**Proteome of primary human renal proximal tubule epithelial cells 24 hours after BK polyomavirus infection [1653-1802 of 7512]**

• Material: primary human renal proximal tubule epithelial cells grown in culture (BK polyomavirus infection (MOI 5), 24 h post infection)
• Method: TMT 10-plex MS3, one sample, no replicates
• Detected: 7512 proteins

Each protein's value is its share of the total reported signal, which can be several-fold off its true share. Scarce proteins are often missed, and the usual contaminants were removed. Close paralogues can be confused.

Rank	Gene name	Description	Share (%)
1653	PDPK1	3-phosphoinositide-dependent protein kinase 1	0.016
1654	RPS28	Small ribosomal subunit protein eS28	0.016
1655	RAP1A	Ras-related protein Rap-1A	0.016
1656	ATP6V0D1	V-type proton ATPase subunit d 1	0.016
1657	PHF14	PHD finger protein 14	0.016
1658	COPG2	Coatomer subunit gamma-2	0.016
1659	PSMB2	Proteasome subunit beta type-2	0.016
1660	DNAJB1	DnaJ homolog subfamily B member 1	0.016
1661	MLEC	Malectin	0.016
1662	SNX5	Sorting nexin-5	0.016
1663	KIF2C	Kinesin-like protein KIF2C	0.016
1664	RBBP5	Retinoblastoma-binding protein 5	0.016
1665	PRKCA	Protein kinase C alpha type	0.016
1666	FKBP15	FK506-binding protein 15	0.016
1667	LPXN	Leupaxin	0.016
1668	SH3PXD2B	SH3 and PX domain-containing protein 2B	0.016
1669	TBL3	Transducin beta-like protein 3	0.016
1670	NAPA	Alpha-soluble NSF attachment protein	0.016
1671	ACTL6A	Actin-like protein 6A	0.016
1672	TNPO3	Transportin-3	0.016
1673	SIRPA	Tyrosine-protein phosphatase non-receptor type substrate 1	0.016
1674	SUMF2	Sulfatase-modifying factor 2	0.016
1675	GPATCH8	G patch domain-containing protein 8	0.016
1676	RAD23B	UV excision repair protein RAD23 homolog B	0.016
1677	RASA3	Ras GTPase-activating protein 3	0.016
1678	LSG1	Large subunit GTPase 1 homolog	0.016
1679	HOOK3	Protein Hook homolog 3	0.016
1680	PSMD5	26S proteasome non-ATPase regulatory subunit 5	0.016
1681	GET3	ATPase GET3	0.016
1682	GOLIM4	Golgi integral membrane protein 4	0.016
1683	BANF1	Barrier-to-autointegration factor	0.016
1684	EPB41L5	Band 4.1-like protein 5	0.016
1685	U2AF1	Splicing factor U2AF 35 kDa subunit	0.016
1686	PANK4	4'-phosphopantetheine phosphatase	0.016
1687	CDK5RAP3	CDK5 regulatory subunit-associated protein 3	0.016
1688	CYP27A1	Sterol 26-hydroxylase, mitochondrial	0.016
1689	CYCS	Cytochrome c	0.016
1690	RPS12	Small ribosomal subunit protein eS12	0.016
1691	DRG1	Developmentally-regulated GTP-binding protein 1	0.016
1692	GALNT7	N-acetylgalactosaminyltransferase 7	0.016
1693	UCC1	Mammalian ependymin-related protein 1	0.016
1694	DKC1	H/ACA ribonucleoprotein complex subunit DKC1	0.016
1695	DYNC2H1	Cytoplasmic dynein 2 heavy chain 1	0.016
1696	SOD1	Superoxide dismutase [Cu-Zn]	0.016
1697	ZFYVE16	Zinc finger FYVE domain-containing protein 16	0.016
1698	SF3A2	Splicing factor 3A subunit 2	0.016
1699	RPL9	Large ribosomal subunit protein uL6	0.016
1700	MIF	Macrophage migration inhibitory factor	0.016
1701	TRIM33	E3 ubiquitin-protein ligase TRIM33	0.016
1702	ASAH1	Acid ceramidase	0.016
1703	CPNE3	Copine-3	0.016
1704	PSME3	Proteasome activator complex subunit 3	0.016
1705	GALE	UDP-glucose 4-epimerase	0.016
1706	PRPS1	Ribose-phosphate pyrophosphokinase 1	0.016
1707	FECH	Ferrochelatase, mitochondrial	0.016
1708	MAP1S	Microtubule-associated protein 1S	0.016
1709	SRGAP2	SLIT-ROBO Rho GTPase-activating protein 2	0.016
1710	EHMT1	Histone-lysine N-methyltransferase EHMT1	0.016
1711	SUN2	SUN domain-containing protein 2	0.016
1712	PTPRF	Receptor-type tyrosine-protein phosphatase F	0.016
1713	PBDC1	Protein PBDC1	0.016
1714	MET	Hepatocyte growth factor receptor	0.016
1715	XRN1	5'-3' exoribonuclease 1	0.016
1716	TUBB2B	Tubulin beta-2B chain	0.015
1717	LYPLA2	Acyl-protein thioesterase 2	0.015
1718	ITGB4	Integrin beta-4	0.015
1719	ATG16L1	Autophagy-related protein 16-1	0.015
1720	LIMS1	LIM and senescent cell antigen-like-containing domain protein 1	0.015
1721	UTP4	U3 small nucleolar RNA-associated protein 4 homolog	0.015
1722	DPCD	Protein DPCD	0.015
1723	CDKAL1	Threonylcarbamoyladenosine tRNA methylthiotransferase	0.015
1724	FADS2	Acyl-CoA 6-desaturase	0.015
1725	FAM50A	Protein FAM50A	0.015
1726	CKB	Creatine kinase B-type	0.015
1727	MAP7	Ensconsin	0.015
1728	STRN	Striatin	0.015
1729	IPO9	Importin-9	0.015
1730	MRE11	Double-strand break repair protein MRE11	0.015
1731	RELCH	RAB11-binding protein RELCH	0.015
1732	PPP2R5D	Serine/threonine-protein phosphatase 2A 56 kDa regulatory subunit delta isoform	0.015
1733	STT3A	Dolichyl-diphosphooligosaccharide--protein glycosyltransferase subunit STT3A	0.015
1734	PPP2R5A	Serine/threonine-protein phosphatase 2A 56 kDa regulatory subunit alpha isoform	0.015
1735	RPL26	Large ribosomal subunit protein uL24	0.015
1736	TMEM263	Transmembrane protein 263	0.015
1737	STK24	Serine/threonine-protein kinase 24	0.015
1738	SQSTM1	Sequestosome-1	0.015
1739	PFDN2	Prefoldin subunit 2	0.015
1740	PARN	Poly(A)-specific ribonuclease PARN	0.015
1741	LEMD3	Inner nuclear membrane protein Man1	0.015
1742	SORD	Sorbitol dehydrogenase	0.015
1743	AFTPH	Aftiphilin	0.015
1744	POP1	Ribonucleases P/MRP protein subunit POP1	0.015
1745	FMR1	Fragile X messenger ribonucleoprotein 1	0.015
1746	RPL12	Large ribosomal subunit protein uL11	0.015
1747	RETSAT	All-trans-retinol 13,14-reductase	0.015
1748	NPC1	NPC intracellular cholesterol transporter 1	0.015
1749	SEPHS1	Selenide, water dikinase 1	0.015
1750	CMPK1	UMP-CMP kinase	0.015
1751	DLGAP4	Disks large-associated protein 4	0.015
1752	BICD2	Protein bicaudal D homolog 2	0.015
1753	UROD	Uroporphyrinogen decarboxylase	0.015
1754	ATP11A	Probable phospholipid-transporting ATPase IH	0.015
1755	UCHL3	Ubiquitin carboxyl-terminal hydrolase isozyme L3	0.015
1756	RPL38	Large ribosomal subunit protein eL38	0.015
1757	NXF1	Nuclear RNA export factor 1	0.015
1758	EIF2AK4	eIF-2-alpha kinase GCN2	0.015
1759	FNDC3A	Fibronectin type-III domain-containing protein 3A	0.015
1760	RBM4	RNA-binding protein 4	0.015
1761	TBC1D2	TBC1 domain family member 2A	0.015
1762	RACGAP1	Rac GTPase-activating protein 1	0.015
1763	PGM2L1	Glucose 1,6-bisphosphate synthase	0.015
1764	DECR2	Peroxisomal 2,4-dienoyl-CoA reductase [(3E)-enoyl-CoA-producing]	0.015
1765	ARHGEF1	Rho guanine nucleotide exchange factor 1	0.015
1766	COPS5	COP9 signalosome complex subunit 5	0.015
1767	ARHGEF28	Rho guanine nucleotide exchange factor 28	0.015
1768	ERLIN1	Erlin-1	0.015
1769	EPS8	Epidermal growth factor receptor kinase substrate 8	0.015
1770	PRDX3	Thioredoxin-dependent peroxide reductase, mitochondrial	0.015
1771	SRP14	Signal recognition particle 14 kDa protein	0.015
1772	POLR1E	DNA-directed RNA polymerase I subunit RPA49	0.015
1773	FAM114A1	Protein NOXP20	0.015
1774	LNPEP	Leucyl-cystinyl aminopeptidase	0.015
1775	TBC1D9B	TBC1 domain family member 9B	0.015
1776	PTPRJ	Receptor-type tyrosine-protein phosphatase eta	0.015
1777	ITSN1	Intersectin-1	0.015
1778	CCDC88A	Girdin	0.015
1779	SYMPK	Symplekin	0.015
1780	DLG1	Disks large homolog 1	0.015
1781	RPL22	Large ribosomal subunit protein eL22	0.015
1782	IWS1	Protein IWS1 homolog	0.015
1783	MCMBP	Mini-chromosome maintenance complex-binding protein	0.015
1784	CCDC50	Coiled-coil domain-containing protein 50	0.015
1785	PSMD7	26S proteasome non-ATPase regulatory subunit 7	0.015
1786	MED1	Mediator of RNA polymerase II transcription subunit 1	0.015
1787	SEC24B	Protein transport protein Sec24B	0.015
1788	PNO1	RNA-binding protein PNO1	0.015
1789	TOMM34	Mitochondrial import receptor subunit TOM34	0.015
1790	CARM1	Histone-arginine methyltransferase CARM1	0.015
1791	MTHFD2	Bifunctional methylenetetrahydrofolate dehydrogenase/cyclohydrolase, mitochondrial	0.015
1792	RASAL2	Ras GTPase-activating protein nGAP	0.015
1793	NFKB1	Nuclear factor NF-kappa-B p105 subunit	0.015
1794	SMU1	WD40 repeat-containing protein SMU1	0.015
1795	C3	Complement C3	0.015
1796	DHX38	Pre-mRNA-splicing factor ATP-dependent RNA helicase PRP16	0.015
1797	PRKAR1A	cAMP-dependent protein kinase type I-alpha regulatory subunit	0.015
1798	PRP4K	Serine/threonine-protein kinase PRP4 homolog	0.015
1799	ICAM1	Intercellular adhesion molecule 1	0.015
1800	PWP1	Periodic tryptophan protein 1 homolog	0.015
1801	CDC27	Cell division cycle protein 27 homolog	0.015
1802	ENSA	Alpha-endosulfine	0.015